== NP_998993.1 – IgG heavy chain precursor in Sus scrofa ==

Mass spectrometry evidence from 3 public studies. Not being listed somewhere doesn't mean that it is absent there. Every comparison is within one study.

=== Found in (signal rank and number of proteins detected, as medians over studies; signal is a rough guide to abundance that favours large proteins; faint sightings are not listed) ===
skeletal muscle (thigh); rank 95 of 1700 (1 study)
skeletal muscle (upper arm); rank 100 of 1600 (1 study)
skeletal muscle; rank 110 of 1800 (2 studies, 95 to 130)
maxillary alveolar bone; rank 57 of 430 (1 study)
heart; rank 130 of 900 (1 study)
mandibular alveolar bone; rank 90 of 400 (1 study)
triceps brachii muscle; rank 160 of 950 (1 study)
biceps femoris muscle; rank 200 of 910 (1 study)

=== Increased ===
DMD exon 52 deletion vs wild type, 4 months old [skeletal muscle of domestic pigs]: 3-fold (n=4)